Caenorhabditis elegans CELE_F30F8.9, Letm1 RBD domain-containing protein

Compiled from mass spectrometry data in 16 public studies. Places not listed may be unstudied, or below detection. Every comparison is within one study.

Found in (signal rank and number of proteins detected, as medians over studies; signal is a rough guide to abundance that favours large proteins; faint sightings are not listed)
• whole animal	no. 2200 of 5000 (3 studies, 2100 to 3000)
• whole organism	no. 2100 of 4300 (4 studies, 2000 to 2500)
• young adult	no. 2300 of 5200 (2 studies, 2100 to 2600)
• gonad	no. 1600 of 2500 (1 study)
• larva	no. 1900 of 3300 (1 study)
• dauer larva	no. 1900 of 3100 (1 study)
• whole body	no. 2700 of 5100 (4 studies, 1700 to 3400)

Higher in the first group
• ufd-3 mutant vs wild type — whole Caenorhabditis elegans worms — 1.5-fold (n=3)

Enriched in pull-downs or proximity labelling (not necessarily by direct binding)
• TurboID::PRG-1 pull-down vs TurboID::PIE-1 3'UTR control — TurboID proximity-labelling pull-downs from adult Caenorhabditis elegans — 3.4-fold (n=3)
• TurboID::NPP-14 pull-down vs TurboID::PIE-1 3'UTR control — TurboID proximity-labelling pull-downs from adult Caenorhabditis elegans — 3.7-fold (n=3)

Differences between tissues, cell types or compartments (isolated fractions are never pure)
• gonad vs intestine, single-worm tissue — Caenorhabditis elegans — 1.7-fold higher (n=6)